Title: Mus musculus Smpd4 (Sphingomyelin phosphodiesterase 4) [Q6ZPR5]

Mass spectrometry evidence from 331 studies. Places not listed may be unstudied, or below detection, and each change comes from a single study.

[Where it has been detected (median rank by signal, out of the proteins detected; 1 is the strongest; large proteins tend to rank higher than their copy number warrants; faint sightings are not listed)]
  spermatocytes — rank 1000 of 7000 (1 study)
  spermatogonia — rank 1200 of 7300 (1 study)
  N9 microglia — rank 1200 of 6300 (1 study)
  B16-F10 cells — rank 1400 of 7400 (1 study)
  MH22a cells — rank 1300 of 6300 (1 study)
  activated CD4+ T cells — rank 1200 of 4600 (2 studies, 970 to 1500)
  NSC-34 cells — rank 1500 of 6300 (1 study)
  retinal progenitor cells — rank 1300 of 4700 (1 study)
  gastruloids — rank 1400 of 5000 (1 study)
  muscle satellite cells — rank 1000 of 2700 (1 study)
  cortical astrocytes — rank 1600 of 6500 (1 study)
  embryonic stem cells — rank 1400 of 5000 (25 studies, middle half 1200 to 2000)
  bone marrow inflammatory monocytes — rank 1700 of 6700 (1 study)
  T-cell blasts — rank 1300 of 4100 (1 study)
  fibroblasts — rank 1700 of 6400 (2 studies, 1300 to 2200)
  KP-1 cells — rank 1300 of 3600 (1 study)
  pluripotent stem cells — rank 1800 of 7000 (1 study)
  activated B cells — rank 2100 of 7800 (2 studies)
  subcutaneous adipose tissue — rank 2200 of 8700 (1 study)
  colon epithelium (Mus musculus with Citrobacter rodentium) — rank 1900 of 6300 (1 study)
  head — rank 1800 of 5800 (1 study)
  Th17 cells — rank 1600 of 4600 (2 studies, 1500 to 1800)
  LM3 cells — rank 1900 of 5800 (1 study)
  Th2 cells — rank 2100 of 7200 (2 studies, 1800 to 2400)
  blood progenitor cells — rank 2300 of 8300 (1 study)
  anterior presomitic mesoderm — rank 2200 of 7500 (1 study)
  calvarial osteoblasts — rank 1800 of 4800 (1 study)
  KPK cells — rank 1500 of 3700 (1 study)
  immortalized macrophages — rank 1800 of 4900 (1 study)
  cytotoxic T cells — rank 2100 of 6600 (5 studies, 1800 to 2500)
  CD4+ T cells — rank 2200 of 7200 (4 studies, 1500 to 2700)
  LLC cells — rank 1900 of 5500 (1 study)
  somites — rank 2300 of 7500 (1 study)
  Ba/F3 cells — rank 1900 of 5300 (2 studies, 1800 to 2000)
  intestinal organoids — rank 1900 of 5300 (2 studies)
  neural stem cells — rank 2100 of 6200 (2 studies, 1900 to 2300)
  blastocyst — rank 1900 of 5100 (2 studies, 1800 to 2000)
  bone marrow pro/pre-B cells — rank 1700 of 4200 (1 study)
  round spermatids — rank 2100 of 6100 (2 studies, 1600 to 2600)
  testis — rank 2300 of 7200 (5 studies, 1500 to 3900)
  glomeruli — rank 2700 of 9700 (1 study)
  spleen B cells — rank 2100 of 5900 (2 studies, 2000 to 2200)
  mini-oocytes — rank 2100 of 6000 (1 study)
  CGR8 cells — rank 2100 of 6000 (1 study)
  spinal cord stem cell cultures — rank 1900 of 4900 (1 study)
  lymph node T cells — rank 2300 of 7000 (1 study)
  B16 cells — rank 2100 of 5600 (1 study)
  visceral adipose tissue — rank 2600 of 8700 (1 study)
  ovary — rank 2300 of 6900 (2 studies, 2100 to 2600)
  thoracic aorta — rank 2600 of 7900 (1 study)
  thymus — rank 2600 of 7900 (2 studies, 2200 to 2900)
  sperm — rank 1900 of 4600 (2 studies, 1600 to 2300)
  cerebral microvessels — rank 1400 of 2300 (1 study)
  preCFU-E bone marrow progenitors — rank 1900 of 4400 (1 study)
  kidney glomerulus — rank 2800 of 8800 (1 study)
  Hepa 1-6 cells — rank 2300 of 6100 (2 studies, 1900 to 2700)
  liver-recruited macrophages — rank 2000 of 4600 (1 study)
  colon — rank 2700 of 8200 (4 studies, 940 to 4200)
  bone marrow monocytes — rank 1900 of 4100 (1 study)
  podocytes — rank 2200 of 5500 (2 studies, 2100 to 2300)
  AML cells — rank 2200 of 5600 (1 study)
  posterior presomitic mesoderm — rank 2600 of 7400 (1 study)
  embryonic fibroblasts — rank 2400 of 6600 (16 studies, middle half 2200 to 2900)
  naive CD4+ T cells — rank 1900 of 3800 (3 studies, 1800 to 2000)
  T cells — rank 2400 of 6100 (3 studies, 2100 to 2700)
  forebrain excitatory neurons — rank 2100 of 4700 (1 study)
  mIMCD-3 cells — rank 2100 of 4700 (1 study)
  MEF cells — rank 2200 of 5100 (1 study)
  CD8+ T cells — rank 2500 of 6700 (11 studies, middle half 2100 to 2800)
  IMG microglial cells — rank 2700 of 7700 (2 studies, 2400 to 3000)
  hepatoma cells — rank 2900 of 8600 (1 study)
  BV-2 cells — rank 2500 of 6200 (3 studies, 2400 to 3200)
  marginal zone B cells — rank 2200 of 4900 (1 study)
  ML-1 cells — rank 2600 of 7000 (1 study)
  splenic marginal zone B cells — rank 2200 of 4900 (1 study)
  pre-B cells — rank 1800 of 3100 (1 study)
  embryo head — rank 2800 of 7400 (1 study)
  J774A.1 cells — rank 2500 of 5900 (1 study)
  C2C12 cells — rank 2800 of 7200 (1 study)
  MutuDC cells — rank 2700 of 6400 (1 study)
  lymph node fibroblastic reticular cells — rank 1700 of 2800 (1 study)
  naive CD8+ T cells — rank 2300 of 4700 (2 studies, 2200 to 2300)
  preMegE bone marrow progenitors — rank 2200 of 4200 (1 study)
  small cell lung cancer cells — rank 2500 of 5700 (1 study)
  intestinal epithelial cells — rank 2900 of 7300 (1 study)
  embryo — rank 2500 of 5400 (2 studies, 1500 to 3500)
  splenic red pulp macrophages — rank 2700 of 6400 (1 study)
  Neuro-2a cells — rank 2900 of 7200 (2 studies, 2800 to 3000)
  B cells — rank 2800 of 6800 (2 studies, 2400 to 3300)
  forebrain — rank 3000 of 7600 (1 study)
  immortalized bone marrow-derived macrophages — rank 2600 of 5700 (2 studies, 2300 to 3000)
  Hoxb8 progenitor cells — rank 2400 of 4800 (1 study)
  NIH-3T3 cells — rank 2500 of 4900 (5 studies, 1600 to 4100)
  glomerular endothelial cells — rank 2200 of 4000 (1 study)
  colon epithelial cells — rank 2700 of 5800 (4 studies, 1900 to 3800)
  spinal cord macrophages — rank 3300 of 8400 (1 study)
  mesangial cells — rank 2100 of 3500 (1 study)
  hematopoietic progenitor cells — rank 2900 of 6600 (1 study)
  pancreatic cancer organoids — rank 2600 of 5100 (1 study)
  microglia — rank 2900 of 6700 (6 studies, 2000 to 3800)
  gastric epithelial cells — rank 2400 of 4400 (1 study)
  full-grown oocytes — rank 2400 of 4200 (1 study)
  γδT17 cells — rank 2900 of 6100 (1 study)
  Y1 cells — rank 2200 of 3400 (1 study)
  brain endothelial cells — rank 3000 of 6400 (2 studies, 2600 to 3300)
  pancreatic islets — rank 3400 of 8400 (3 studies, 2900 to 4900)
  bone marrow — rank 3200 of 7600 (2 studies, 3200 to 3300)
  right atrium — rank 2800 of 5500 (2 studies, 2400 to 3100)
  proximal colon — rank 2900 of 5900 (1 study)
  left atrium — rank 2700 of 5300 (2 studies, 2200 to 3200)
  embryonic cerebral cortex — rank 2900 of 6200 (2 studies, 2400 to 3400)
  primary myoblasts — rank 2700 of 5000 (2 studies, 2000 to 3300)
  inhibitory forebrain neurons — rank 2300 of 3800 (1 study)
  fetal liver HSPCs — rank 2300 of 3800 (1 study)
  cortex — rank 3100 of 6700 (1 study)
  brown adipose tissue — rank 3000 of 6100 (3 studies, 2100 to 4100)
  heart — rank 2900 of 5900 (7 studies, 2100 to 4200)
  alveolar macrophages — rank 2400 of 4000 (1 study)
  GT1-7 cells — rank 2300 of 3700 (1 study)
  Hoxb8-derived neutrophils — rank 2400 of 3900 (1 study)
  distal colon — rank 3000 of 6000 (1 study)
  ileum — rank 3000 of 6100 (1 study)
  preosteoclasts — rank 2900 of 5600 (1 study)
  osteoclasts — rank 2300 of 3400 (1 study)
  liver endothelial cells — rank 2500 of 4100 (1 study)
  heart left ventricle — rank 2800 of 5000 (1 study)
  spleen — rank 3600 of 8200 (6 studies, 2900 to 5000)
  late 1-cell embryo — rank 2900 of 5200 (2 studies, 2400 to 3400)
  cortical neurons — rank 3000 of 5800 (6 studies, 2200 to 4200)
  muscle stem cells — rank 3100 of 5900 (2 studies, 2700 to 3500)
  bEnd.3 cells — rank 3000 of 5600 (1 study)
  late 2-cell embryo — rank 2900 of 5200 (2 studies, 2500 to 3300)
  small intestine epithelium — rank 2800 of 4900 (1 study)
  alveolar type 2 cells — rank 2500 of 3700 (1 study)
  RAW264.7 cells — rank 3000 of 5300 (3 studies, 2200 to 3600)
  pericytes — rank 2900 of 5000 (1 study)
  retina — rank 3200 of 6100 (5 studies, 2300 to 5100)
  submandibular gland — rank 2600 of 3900 (1 study)
  primary neurons — rank 4000 of 9200 (1 study)
  kidney tubules — rank 3200 of 6100 (2 studies, 2700 to 3700)
  E0771 cells — rank 3200 of 6000 (1 study)
  MIN6 cells — rank 3800 of 8300 (1 study)
  CLU177 cells — rank 2700 of 4100 (1 study)
  hepatocytes — rank 3500 of 7100 (2 studies, 3000 to 4000)
  induced regulatory T cells — rank 2600 of 3800 (1 study)
  pancreas — rank 3600 of 7400 (2 studies, 3500 to 3700)
  sublingual gland — rank 2600 of 3900 (1 study)
  bone marrow-derived macrophages — rank 3400 of 6300 (5 studies, 2400 to 3600)
  dorsal root ganglion — rank 4000 of 8800 (2 studies, 3900 to 4100)
  cardiac outflow tract — rank 3400 of 6200 (1 study)
  neural retina — rank 3400 of 6200 (2 studies, 3200 to 3600)
  cultured microglia — rank 3600 of 7000 (1 study)
  right ventricle — rank 3100 of 5100 (1 study)
  liver — rank 3700 of 6900 (20 studies, middle half 3400 to 4500)
  paw skin — rank 3700 of 6900 (2 studies)
  femur — rank 3500 of 6200 (1 study)
  pancreatic epithelial cells — rank 3300 of 5400 (1 study)
  neocortex — rank 3200 of 5100 (1 study)
  lung tumor — rank 3400 of 5500 (1 study)
  peritoneal macrophages — rank 3800 of 6800 (1 study)
  Paneth cells — rank 3100 of 4600 (1 study)
  forearm bone — rank 3700 of 6400 (1 study)
  small intestine — rank 3800 of 6900 (1 study)
  brain — rank 4000 of 7500 (9 studies, middle half 3700 to 4500)
  left ventricle — rank 3200 of 4800 (2 studies, 3100 to 3300)
  lung fibroblasts — rank 3900 of 7100 (1 study)
  BMA3.1A7 cells — rank 3500 of 5500 (1 study)
  cerebellum — rank 3900 of 6700 (4 studies, 3000 to 4300)
  kidney — rank 3900 of 6800 (9 studies, middle half 2800 to 4000)
  cortical neurons (Mus musculus with West Nile virus) — rank 3300 of 4800 (1 study)
  glomerulus — rank 4100 of 7200 (2 studies, 3500 to 4600)
  astrocytes — rank 4000 of 6800 (2 studies, 3800 to 4300)
  lung — rank 4100 of 7000 (9 studies, middle half 3300 to 4200)
  cancer-associated fibroblasts — rank 3600 of 5500 (1 study)
  pelvis — rank 3900 of 6100 (1 study)
  cardiomyocytes — rank 3800 of 5800 (2 studies, 3500 to 4100)
  striatum — rank 4600 of 8300 (2 studies, 3900 to 5300)
  hypothalamus — rank 4000 of 6300 (1 study)
  pancreatic cancer cells — rank 4300 of 7100 (1 study)
  cerebral cortex — rank 4200 of 6800 (4 studies, 450 to 4700)
  gonadal white adipocytes — rank 4400 of 7600 (1 study)
  intestine — rank 4000 of 6200 (2 studies, 3000 to 5000)
  spinal cord neural stem cells — rank 3700 of 5400 (1 study)
  hippocampal neurons — rank 4400 of 7300 (2 studies, 3800 to 5100)
  tenocytes — rank 4100 of 6200 (1 study)
  liver sinusoidal endothelial cells — rank 4200 of 6500 (1 study)
  stomach — rank 4600 of 7700 (3 studies, 4000 to 4800)
  adipose tissue — rank 4400 of 6500 (1 study)
  large intestine — rank 5000 of 7300 (1 study)
  thalamus — rank 5500 of 8800 (1 study)
  hippocampus — rank 5200 of 7700 (3 studies, 3200 to 5200)

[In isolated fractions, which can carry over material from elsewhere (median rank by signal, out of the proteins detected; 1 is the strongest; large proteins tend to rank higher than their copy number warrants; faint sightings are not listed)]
  B16-F10 cells, protein aggregates — rank 210 of 1400 (1 study)
  embryonic stem cells, nuclear extract — rank 380 of 3800 (1 study)
  pluripotent stem cells, chromatin — rank 490 of 5600 (1 study)
  C2C12 cells, nucleus — rank 540 of 5800 (1 study)
  brain, pericentric heterochromatin — rank 430 of 2800 (1 study)
  liver, pericentric heterochromatin — rank 520 of 2100 (1 study)
  embryonic stem cells, chromatin — rank 700 of 3500 (5 studies, 540 to 1300)
  epiblast stem cells, chromatin — rank 740 of 4000 (1 study)
  early differentiated embryonic stem cells, chromatin — rank 800 of 4200 (1 study)
  embryonic stem cells, nucleus — rank 1200 of 6700 (1 study)
  stem cells, chromatin — rank 1100 of 4600 (1 study)
  bone marrow, membranes — rank 2100 of 8500 (1 study)

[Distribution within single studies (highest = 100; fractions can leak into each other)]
  blastocyst 100, 8-cell embryo 56, morula 50, 4-cell embryo 40, down to late 1-cell embryo 31
  brain pericentric heterochromatin 100, liver pericentric heterochromatin 70, liver nucleus 4, brain nucleus 2
  microglia 100, BV-2 cells 38, cultured microglia 27
  fractions of neural stem cells: nucleus 100, whole 37, cytosol 5

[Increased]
  anti-IgM (40 h) vs naive — B cells purified from lymph nodes of adult C57BL/6 mice — 1.6× (n=3)
  anti-IgM + anti-CD40 (40 h) vs naive — B cells purified from lymph nodes of adult C57BL/6 mice — 1.5× (n=3)
  blastocyst vs full-grown oocyte — blastocysts from C57BL/6J female x PWK/PhJ male mice, cultured in vitro from 8-cell embryos vs full-grown oocytes of C57BL/6J female mice — 7× (n=2)
  CYLD-deficient vs wild-type, day 4 of reprogramming — mouse embryonic fibroblasts and early iPSC colonies during reprogramming with Yamanaka factors — 1.8× (n=3)
  Rbm20-R636Q homozygous (DCM) vs wild type, both given PBS — hearts of mice — 1.5× (n=4)
  4F mini-oocytes (day 21) vs in vivo fully grown oocytes — oocyte-like cells (mini-oocytes) induced in culture from mouse embryonic stem cells vs fully grown oocytes collected from ovaries of mice — 1.7× (n=3)
  Ddx41 KI/KI knock-in vs wild type — retina of mice — 1.8× (n=3)
  zygotene vs leptotene spermatocytes — sorted male germ cells from mouse testis — 1.9× (n=3)

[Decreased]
  TLR9 ligand added vs none, in Rock1 knockout B cells stimulated with anti-IgM and anti-CD40 — splenic CD23+ B cells from mice, purified and stimulated in vitro — 1.4× (n=4)
  4 weeks vs 1 week of age — brain of C57BL/6J mice — 1.6× (n=9)
  differentiated enterocyte-like state (Wnt inhibition with IWP-2) vs crypt-like state (Wnt stimulation with CHIR99021) — mini-gut organoids grown from mouse Lgr5+ intestinal stem cells in Matrigel — 1.8× (n=3)
  differentiated (Wnt inhibition, IWP-2) vs crypt-like (Wnt stimulation, CHIR99021) — mini-gut organoids grown in Matrigel from mouse Lgr5+ intestinal stem cells — 1.9× (n=3)
  IL-4 vs untreated — cultured primary mouse mast cells — 2.3× (n=4)
  IgE and IL-4 vs untreated — cultured primary mouse mast cells — 3.2× (n=4)
  postnatal day 15 vs day 10 — oocytes isolated from mouse ovaries — 1.8× (n=6)
  IFN-γ and LPS (24 h) vs untreated — mouse RAW264.7 macrophage cell line — 2.3× (n=3, technical repeats)
  smooth muscle-specific LRP1 knockout vs wild type — superior mesenteric artery of 14-week-old mice — quantified only in wild type (n=4)

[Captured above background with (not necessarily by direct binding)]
  ATG7(2) pull-down vs empty vector pull-down — anti-FLAG pull-downs from Atg7 knockout mouse embryonic fibroblasts — 2.2× (n=3)
  FLAG-Eif4a2 PTC pull-down vs empty FLAG vector — anti-FLAG pull-downs from Eif4a2-knockout mouse embryonic stem cells — quantified only in Eif4a2 PTC (n=3)

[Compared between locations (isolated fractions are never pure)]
  MoVes vs large EVs — extracellular vesicles from mouse 4T1 breast cancer cells — 6.5× lower (n=3)
  pericentric heterochromatin vs whole nuclei, brain — Mus musculus brain — 73× higher (n=3)
  brain capillary fraction vs whole brain lysate — Mus musculus — 2.6× higher (n=4)
  isolated brain endothelial cells vs full brain tissue — Mus musculus — 7.4× higher (n=4)
  dorsal spinal cord vs dorsal root ganglia — Mus musculus — 1.6× lower (n=6)
  left atrium vs left ventricle — heart tissue of mice — 2.4× higher (n=3)
  Lgr5-high cells vs Lgr5-low cells — Mus musculus — 1.9× higher (n=12)
  pericentric heterochromatin vs whole nuclei, liver — Mus musculus liver — 18× higher (n=3)
  lung vs liver, ZT7 — Mus musculus nuclear extract — 1.7× lower (n=3)
  nucleus vs whole cell input — mouse neural stem cells — 2.7× higher (n=4)
  nucleus vs cytosol — mouse neural stem cells — 18× higher (n=4)
  pDC vs cDC2 — Mus musculus — 1.6× lower (n=4)
  TIS vs parental cell lysate — Mus musculus T-cell blasts — 2.2× lower (n=3)
  exosomes vs parental cell lysate — Mus musculus T-cell blasts — 1.9× lower (n=3)
  exosomes vs parental cell lysate — Mus musculus T-cell blasts — 1.7× lower (n=3)

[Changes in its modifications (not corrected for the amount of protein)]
  S130 phosphorylation (Q6ZPR5): insulin stimulation vs no insulin, both untreated — 3T3-L1 adipocytes differentiated in culture from fibroblasts — quantified only in control insulin (n=4)
  S130 phosphorylation (Q6ZPR5): TNF vs untreated, both insulin-stimulated — mouse 3T3-L1 adipocytes differentiated in culture — 1.9× lower (n=4)
  S130 phosphorylation (Q6ZPR5): HBSS starvation (1 h) vs fed DMEM, in ULK1-re-expressing cells — ULK1/ULK2 double knockout mouse embryonic fibroblasts — 1.6× higher (n=5)
  S57 phosphorylation (E9Q1V5): etoposide (0.5 µM, 4 h) vs untreated — mouse embryonic stem cells grown in SILAC medium — 1.6× lower (n=2)
  S574 phosphorylation (Q6ZPR5): 4OHT induction of cRAF-ErT2 (2 h) vs non-induced, both with DMSO — Erk1-knockout, Erk2-null mouse embryonic stem cells expressing analogue-sensitive Erk2 Q103A and inducible cRAF-ErT2 — 2.5× higher (n=3)
  S574 phosphorylation (Q6ZPR5): 1-NM-PP1 vs DMSO pretreatment, both with 4OHT induction — Erk1-knockout, Erk2-null mouse embryonic stem cells expressing analogue-sensitive Erk2 Q103A and inducible cRAF-ErT2 — 2× lower (n=3)
  S749 phosphorylation (Q6ZPR5): TNF vs untreated, both unstimulated — mouse 3T3-L1 adipocytes differentiated in culture — 2.3× lower (n=4)
  S749 phosphorylation (Q6ZPR5): day 3 vs day 1 after plating, wild-type Erk1 — mouse NIH3T3 cell clones stably expressing human Erk1 — 4.1× lower (n=3)
  S749 phosphorylation (Q6ZPR5): day 3 vs day 1 after plating, Erk1 R84H — mouse NIH3T3 cell clones stably expressing human Erk1 — 2.8× lower (n=3)
  S749 phosphorylation (Q6ZPR5): day 3 vs day 1 after plating, Erk1 R84S — mouse NIH3T3 cell clones stably expressing human Erk1 — 2.9× lower (n=3)